== ybiO (Moderate conductance mechanosensitive channel YbiO) in Escherichia coli ==

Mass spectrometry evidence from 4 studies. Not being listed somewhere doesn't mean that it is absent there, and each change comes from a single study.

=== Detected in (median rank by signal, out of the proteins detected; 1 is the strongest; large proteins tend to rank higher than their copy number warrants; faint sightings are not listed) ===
* cultured cells [no. 1300 of 2300 (1 study)]

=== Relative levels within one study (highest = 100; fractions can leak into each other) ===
* fractions of cultured cells: membrane vesicles, gradient fraction 3 100, membrane vesicles, gradient fraction 4 98, membrane vesicles, gradient fraction 5 84, membrane vesicles, gradient fraction 2 79, down to membrane vesicles 44

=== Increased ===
* sdsR deletion vs wild type [Escherichia coli K-12 MG1655 cells grown in Gutnick minimal medium and nitrogen-starved for 24 h]: 1.7x (n=3)

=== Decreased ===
* norvaline added vs no addition, editing-deficient IleRS [Escherichia coli K-12 cells]: quantified only in ed blank (n=4)
* hfq deletion vs wild type [Escherichia coli K-12 MG1655 cells grown in Gutnick minimal medium and nitrogen-starved for 24 h]: 1.7x (n=3)